# Probable transcriptional regulator (PA14_13000) in Pseudomonas aeruginosa

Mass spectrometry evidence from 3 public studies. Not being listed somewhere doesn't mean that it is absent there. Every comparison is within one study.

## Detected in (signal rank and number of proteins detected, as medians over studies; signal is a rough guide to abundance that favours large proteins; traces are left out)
cultured cells — no. 1500 of 3500 (2 studies, 1200 to 1900)

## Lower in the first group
nutrient-replete growth vs 48 h nitrogen starvation, in Pseudomonas aeruginosa UCBPP-PA14 cells in MOPS minimal medium: 1.6x (n=4)
3 h vs 1 h of growth, in Pseudomonas aeruginosa PA14 liquid cultures: 3.7x (n=4)
6 h vs 1 h of growth, in Pseudomonas aeruginosa PA14 liquid cultures: 3.5x (n=4)